## A0A481CYG3, Tropomyosin alpha-4 chain, Sus scrofa

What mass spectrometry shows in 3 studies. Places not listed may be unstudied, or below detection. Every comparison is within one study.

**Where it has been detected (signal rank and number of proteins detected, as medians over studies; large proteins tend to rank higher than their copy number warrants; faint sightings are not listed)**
- small intestine submucosa; no. 170 of 1300 (1 study)
- heart; no. 800 of 1400 (1 study)
- vocal fold; no. 1100 of 1600 (1 study)
- pituitary gland; no. 3600 of 6400 (1 study)